**Homo sapiens MAP7D3 – MAP7 domain-containing protein 3 (entries 1 to 226 of 452)**

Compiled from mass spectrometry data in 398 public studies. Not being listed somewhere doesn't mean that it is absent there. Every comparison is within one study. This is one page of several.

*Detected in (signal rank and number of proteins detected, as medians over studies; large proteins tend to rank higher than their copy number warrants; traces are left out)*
- NCI-H929 cells	no. 650 of 8500 (1 study)
- foreskin fibroblasts	no. 900 of 7200 (1 study)
- lung microvascular endothelial cells	no. 770 of 4600 (1 study)
- HaCaT cells (Homo sapiens with Human alphaherpesvirus 1)	no. 1200 of 5800 (1 study)
- AC16 cells (Homo sapiens with Severe acute respiratory syndrome coronavirus 2)	no. 1100 of 4400 (1 study)
- NCI-H1568 cells	no. 1500 of 7200 (1 study)
- SNU-423 cells	no. 1500 of 6600 (1 study)
- skeletal muscle fibers	no. 1000 of 3200 (1 study)
- RC-K8 cells	no. 1700 of 7800 (1 study)
- Flp-In T-REx 293 cells	no. 1700 of 8300 (1 study)
- NCI-H1975 cells	no. 1700 of 7900 (1 study)
- mesangial cells	no. 1600 of 6800 (1 study)
- kidney tubular epithelial cells	no. 1900 of 9200 (1 study)
- fibroblasts (Homo sapiens with Murine respirovirus)	no. 1700 of 7300 (1 study)
- cardiac organoids	no. 1600 of 6600 (1 study)
- luminal progenitor cells	no. 1500 of 5800 (1 study)
- LM2 cells	no. 1800 of 7400 (1 study)
- giant cell tumor of bone cells	no. 1800 of 7000 (1 study)
- JJN-3 cells	no. 2000 of 8400 (1 study)
- NT2-D1 cells	no. 1500 of 4800 (1 study)
- SEM cells	no. 2000 of 8100 (1 study)
- KBM-7 cells	no. 1900 of 7500 (1 study)
- osteoblasts	no. 1900 of 7100 (1 study)
- osteosarcoma cells	no. 1900 of 7100 (1 study)
- GSC456 glioblastoma stem cells	no. 1900 of 7000 (1 study)
- embryoid bodies	no. 2000 of 7200 (1 study)
- HFFF-TERT fibroblasts (Homo sapiens with Vaccinia virus)	no. 2000 of 6900 (2 studies, 1500 to 2400)
- OCI-Ly1 cells	no. 2100 of 7900 (1 study)
- HFFF-TERT fibroblasts	no. 2000 of 6900 (2 studies, 1600 to 2400)
- HK-2 cells (Homo sapiens with Severe acute respiratory syndrome coronavirus 2)	no. 1600 of 4300 (1 study)
- skin fibroblasts	no. 1900 of 6500 (2 studies, 1500 to 2400)
- hTERT RPE-1 cells	no. 2100 of 7800 (2 studies, 1500 to 2800)
- BE(2)-C cells	no. 2200 of 7400 (1 study)
- T-ALL cells	no. 2200 of 7500 (1 study)
- BT-549 cells	no. 2100 of 7000 (3 studies, 520 to 4200)
- HFFF-TERT fibroblasts (Homo sapiens with human cytomegalovirus)	no. 2200 of 7300 (1 study)
- Kasumi-1 cells	no. 1700 of 4500 (3 studies, 1300 to 2700)
- OVCAR-8 cells	no. 2100 of 6600 (1 study)
- SK-MEL-28 cells	no. 2700 of 11000 (1 study)
- 1BR3-hTERT cells	no. 2300 of 7400 (1 study)
- bone marrow mesenchymal stem cells	no. 2200 of 7100 (1 study)
- A375 cells	no. 2200 of 6800 (5 studies, 1600 to 3700)
- embryonic stem cells	no. 2400 of 8000 (4 studies, 1700 to 3900)
- ARPE-19 cells	no. 2500 of 8300 (1 study)
- cancer cell lines	no. 2300 of 6900 (2 studies, 1300 to 3300)
- CD34+ hematopoietic stem/progenitor cells	no. 2300 of 7000 (1 study)
- 1321N1 cells	no. 2900 of 11000 (1 study)
- HFFF-TERT fibroblasts (Homo sapiens with Human betaherpesvirus 5)	no. 2400 of 7000 (2 studies, 2200 to 2600)
- U937 cells	no. 2200 of 5800 (5 studies, 1100 to 2600)
- MDA-MB-231-LM2 cells	no. 2200 of 5600 (1 study)
- mesenchymal stem cells	no. 2500 of 6900 (2 studies, 1700 to 3300)
- BJ-5ta cells	no. 2400 of 6400 (1 study)
- Flp-In 293 cells	no. 2600 of 7700 (1 study)
- fibroblasts	no. 2600 of 7300 (3 studies, 1700 to 4200)
- MM6 cells	no. 2400 of 5900 (1 study)
- NCI-H23 cells	no. 2300 of 5400 (2 studies, 1500 to 3000)
- OCI-AML2 cells	no. 2000 of 4400 (2 studies, 1600 to 2500)
- U1 cells (Homo sapiens with Human immunodeficiency virus 1)	no. 2500 of 6400 (1 study)
- A549-ACE2 cells (Homo sapiens with Severe acute respiratory syndrome coronavirus 2)	no. 2400 of 5700 (2 studies, 2300 to 2400)
- OCI-AML5 cells	no. 2400 of 5900 (1 study)
- BLM cells	no. 2700 of 7700 (1 study)
- tumor pericytes	no. 2300 of 5600 (1 study)
- NALM-6 cells	no. 2900 of 8100 (1 study)
- AC16 cells	no. 2600 of 6500 (2 studies, 2500 to 2600)
- heart left ventricle	no. 1600 of 2500 (1 study)
- MDA-MB-231 cells	no. 2500 of 6200 (17 studies, middle half 1600 to 3300)
- HL-60 cells	no. 2400 of 5600 (2 studies, 2100 to 2800)
- HT-1080 cells	no. 2600 of 6200 (4 studies, 1000 to 3000)
- head and neck squamous cell carcinoma tumor	no. 3100 of 9200 (1 study)
- SKOV3-IP1 cells	no. 2600 of 6300 (1 study)
- A-498 cells	no. 2800 of 7400 (1 study)
- fibroblasts (Homo sapiens with Human betaherpesvirus 5)	no. 2700 of 6900 (1 study)
- RKO cells	no. 2800 of 7300 (3 studies, 1900 to 3900)
- HEK293T cells	no. 2600 of 6400 (26 studies, middle half 2100 to 3200)
- JHOC-5 cells	no. 2700 of 6900 (2 studies, 2000 to 3500)
- OECM-1 cells	no. 2700 of 6700 (1 study)
- KG-1 cells	no. 2600 of 6000 (1 study)
- pancreatic neuroendocrine neoplasm	no. 2800 of 7000 (1 study)
- SIG-M5 cells	no. 2600 of 5800 (1 study)
- skeletal muscle	no. 2400 of 5100 (1 study)
- A549-ACE2 cells	no. 2500 of 5700 (2 studies, 2500 to 2600)
- SW1990 cells	no. 2800 of 7000 (1 study)
- SCaBER cells	no. 2500 of 5400 (1 study)
- SUM159PT cells	no. 2600 of 6000 (4 studies, 1700 to 3700)
- NB4 cells	no. 2600 of 6000 (1 study)
- UT-7 cells	no. 2600 of 5900 (1 study)
- T2 cells	no. 2400 of 4700 (1 study)
- KG-1a cells	no. 2700 of 6000 (1 study)
- SH-SY5Y cells	no. 3100 of 8000 (8 studies, middle half 2900 to 3600)
- dermal lymphatic endothelial cells	no. 2400 of 4600 (1 study)
- MFM223 and MDA-MB-231 cells	no. 2900 of 6900 (1 study)
- A549 cells (Homo sapiens with Simian adenovirus Y25 with Severe acute respiratory syndrome coronavirus 2)	no. 2800 of 6400 (1 study)
- SKM-1 cells	no. 2700 of 6000 (1 study)
- MM.1S cells	no. 2900 of 6800 (5 studies, 2100 to 4700)
- MOLT-4 cells	no. 2600 of 5600 (2 studies, 2400 to 2800)
- PLB-985 cells	no. 2700 of 5900 (1 study)
- OCI-AML3 cells	no. 2700 of 6000 (1 study)
- ES-2 cells	no. 2400 of 4800 (1 study)
- MD55A3 cells	no. 3100 of 7700 (1 study)
- gingival fibroblasts (Homo sapiens with Human alphaherpesvirus 1)	no. 2600 of 5200 (1 study)
- TIG-3 cells	no. 2900 of 6700 (1 study)
- cartilage chondrocytes	no. 2000 of 3100 (1 study)
- Ewing sarcoma cells	no. 3100 of 7300 (1 study)
- A431 cells	no. 3200 of 7900 (1 study)
- LS174T cells	no. 2800 of 6000 (1 study)
- BeWo b30 cells	no. 2300 of 4000 (1 study)
- articular chondrocytes	no. 3100 of 7200 (1 study)
- K029A cells	no. 2900 of 6600 (1 study)
- renal proximal tubular epithelial cells	no. 3200 of 7500 (1 study)
- MDA-MB-415 cells	no. 2300 of 4000 (1 study)
- BT-20 cells	no. 2800 of 6000 (2 studies, 2200 to 3500)
- Mono-Mac-6 cells	no. 2800 of 6000 (1 study)
- MDA-MB-468 cells	no. 3300 of 8200 (2 studies, 2900 to 3700)
- HCT116 cells	no. 3300 of 7800 (9 studies, middle half 2700 to 4000)
- stem cell-derived cerebral organoids	no. 2800 of 5600 (1 study)
- HAP1 cells	no. 3100 of 7100 (10 studies, middle half 2400 to 3300)
- HEK293 cells	no. 3100 of 7100 (29 studies, middle half 2700 to 3900)
- SNU-C5 cells (Homo sapiens with Escherichia coli)	no. 3600 of 9100 (1 study)
- T-REx-293 cells	no. 3200 of 7100 (2 studies, 2700 to 3600)
- skin-derived mast cells	no. 2400 of 4100 (1 study)
- aortic smooth muscle cells	no. 2700 of 5300 (1 study)
- LM3 cells	no. 2700 of 5300 (1 study)
- HaCaT cells	no. 3500 of 8400 (3 studies, 1200 to 6500)
- GAMG cells	no. 3300 of 7400 (1 study)
- NCI-H2030 cells	no. 2900 of 5600 (2 studies, 2700 to 3000)
- renal proximal tubular epithelial cells (Homo sapiens with BK polyomavirus)	no. 3300 of 7500 (1 study)
- HCCLM3 cells	no. 2900 of 5800 (1 study)
- induced pluripotent stem cells	no. 3400 of 7800 (8 studies, middle half 3100 to 3800)
- HUVEC-CS cells	no. 3000 of 5900 (1 study)
- SNU-387 cells	no. 3100 of 6300 (2 studies, 2900 to 3200)
- SNU-C5 cells	no. 3500 of 8000 (1 study)
- SET-2 cells	no. 3000 of 5900 (1 study)
- D283 Med cells	no. 3800 of 9600 (1 study)
- LS180 cells	no. 4100 of 11000 (1 study)
- cholangiocytes	no. 3400 of 7500 (1 study)
- ME-1 cells	no. 3000 of 5800 (1 study)
- dermal microvascular endothelial cells	no. 3300 of 6700 (2 studies, 1900 to 4600)
- MCF7 cells	no. 3400 of 7200 (11 studies, middle half 2900 to 3700)
- iPSC-derived neurons	no. 3600 of 8200 (2 studies, 3300 to 3900)
- Hep3B2.1-7 cells	no. 3200 of 6600 (1 study)
- fibroblasts (Homo sapiens with human cytomegalovirus)	no. 3200 of 6600 (1 study)
- A549-hACE2 cells (Homo sapiens with Severe acute respiratory syndrome coronavirus 2)	no. 3300 of 6700 (1 study)
- PL-21 cells	no. 3000 of 5700 (1 study)
- SCC13 cells	no. 2600 of 4400 (1 study)
- A673 cells	no. 3200 of 6300 (1 study)
- MRC-5 cells (Homo sapiens with Simian adenovirus Y25 with Severe acute respiratory syndrome coronavirus 2)	no. 3100 of 5900 (1 study)
- HFFF2 cells	no. 3300 of 6700 (1 study)
- HEL92.1.7 cells	no. 3100 of 5800 (1 study)
- synovial membrane	no. 3400 of 7000 (1 study)
- SK-MEL-147 cells	no. 3700 of 8000 (1 study)
- MRC-5 cells	no. 3200 of 5900 (1 study)
- pericytes (Homo sapiens with Severe acute respiratory syndrome coronavirus 2)	no. 3300 of 6500 (1 study)
- LX-2 cells	no. 3500 of 7300 (2 studies, 2300 to 4800)
- A549-hACE2 cells	no. 3400 of 6700 (1 study)
- cultured breast cell line	no. 3500 of 6900 (1 study)
- hESC-derived organoids	no. 3500 of 7200 (1 study)
- iPSC-derived astrocytes (Homo sapiens with JC polyomavirus)	no. 3600 of 7600 (1 study)
- pericytes (Homo sapiens with Human immunodeficiency virus 1 with Severe acute respiratory syndrome coronavirus 2)	no. 3400 of 6500 (1 study)
- SK-OV-3 cells	no. 2800 of 4400 (2 studies, 2200 to 3400)
- valve interstitial cells	no. 3700 of 7600 (1 study)
- cultured cancer cells	no. 3900 of 8300 (1 study)
- THP-1 macrophages	no. 3600 of 7100 (1 study)
- 293T cells (Homo sapiens with Severe acute respiratory syndrome coronavirus 2)	no. 3700 of 7600 (1 study)
- MIA PaCa-2 cells	no. 3500 of 6500 (6 studies, 2900 to 5000)
- glioblastoma cells	no. 4100 of 8700 (2 studies, 4000 to 4100)
- DAOY cells	no. 3600 of 7000 (1 study)
- 293T cells	no. 3800 of 7600 (1 study)
- soleus muscle	no. 3300 of 5800 (1 study)
- iPSC-derived astrocytes	no. 3600 of 6900 (3 studies, 2300 to 4600)
- blood outgrowth endothelial cells	no. 4000 of 8300 (1 study)
- SD-1 cells	no. 3400 of 5700 (1 study)
- K562 cells	no. 3700 of 6900 (9 studies, middle half 2800 to 4200)
- UM-UC-3 cells	no. 3200 of 5200 (1 study)
- THP-1 cells	no. 3500 of 6200 (6 studies, 2400 to 4200)
- Panc-1 cells	no. 3600 of 6600 (5 studies, 2400 to 5700)
- Hs 578T cells	no. 3400 of 5800 (1 study)
- H4 cells	no. 3200 of 5100 (1 study)
- mammary epithelial and breast cancer cell lines	no. 3000 of 4300 (1 study)
- HMC3 cells	no. 4100 of 8100 (2 studies, 4000 to 4100)
- LNCaP AI cells	no. 3700 of 6700 (1 study)
- urothelial cells (Homo sapiens with BK polyomavirus)	no. 4000 of 7500 (1 study)
- T24 cells	no. 4000 of 7700 (2 studies, 3400 to 4700)
- glioma stem cells	no. 4200 of 8500 (2 studies, 2900 to 5600)
- SW480 cells	no. 4100 of 7900 (5 studies, 2200 to 4700)
- H1299 cells	no. 4000 of 7500 (2 studies, 3400 to 4600)
- urothelial cells	no. 4000 of 7500 (1 study)
- HFFF2 cells (Homo sapiens with Human betaherpesvirus 5)	no. 3800 of 6800 (1 study)
- Huh7 cells	no. 4200 of 8200 (5 studies, 3500 to 5900)
- THP-1 macrophages (Homo sapiens with Vaccinia virus)	no. 4000 of 7200 (1 study)
- ML-2 cells	no. 3600 of 5800 (1 study)
- LPS141 cells	no. 3800 of 6600 (1 study)
- dermal fibroblasts	no. 3600 of 5900 (3 studies, 2200 to 5100)
- pericytes	no. 3800 of 6500 (1 study)
- MEL202 R625G-DEG cells	no. 4200 of 7900 (1 study)
- HEK293 Flp-In cells	no. 4400 of 8400 (1 study)
- KYSE-270 cells	no. 4400 of 8300 (1 study)
- A549 cells	no. 4200 of 7300 (14 studies, middle half 2800 to 4800)
- HT-29 cells	no. 4100 of 7100 (2 studies, 3300 to 5000)
- lymphoma cell lines	no. 4700 of 9100 (1 study)
- U2OS cells	no. 4300 of 7500 (4 studies, 2900 to 6300)
- trophectoderm-like cells	no. 4600 of 8600 (1 study)
- OPM-2 cells	no. 4400 of 8100 (1 study)
- MOLM-13 cells	no. 4300 of 7600 (2 studies, 3100 to 5500)
- U-87 MG cells	no. 4400 of 7900 (2 studies, 4100 to 4700)
- EOL-1 cells	no. 3800 of 5900 (1 study)
- OV81.2 cells	no. 4200 of 7200 (1 study)
- Mast97 cells	no. 4700 of 8700 (1 study)
- KCNR cells	no. 4700 of 8700 (1 study)
- liver endothelial cells	no. 4600 of 8400 (1 study)
- synovial fibroblasts	no. 3900 of 6000 (1 study)
- PEO1 cells	no. 4000 of 6300 (1 study)
- cancer-associated fibroblasts	no. 4200 of 6700 (2 studies, 3600 to 4700)
- umbilical vein endothelial cells	no. 4000 of 6200 (2 studies, 3900 to 4100)
- mobilized peripheral blood CD34+ cells	no. 4600 of 8300 (1 study)
- aortic endothelial cells	no. 4700 of 8600 (1 study)
- MV4-11 cells	no. 4200 of 6700 (3 studies, 3200 to 5500)
- HFF-1 cells	no. 4300 of 7200 (2 studies, 3600 to 5100)
- SW620 cells	no. 4200 of 6800 (3 studies, 2700 to 4700)
- EBC-1 cells	no. 4300 of 7100 (1 study)
- CD4+ T cells	no. 4600 of 7700 (2 studies, 4400 to 4800)
- A549 cells (Homo sapiens with Influenza A virus)	no. 5000 of 8800 (2 studies, 4300 to 5600)
- ovarian clear cell carcinoma cells	no. 4100 of 6100 (1 study)
- retinal pigment epithelium	no. 4500 of 7100 (1 study)
- liver sinusoidal endothelial cells	no. 4400 of 6800 (1 study)
- KM12SM cells	no. 4400 of 6700 (1 study)
- QBI-293 cells	no. 4500 of 7000 (1 study)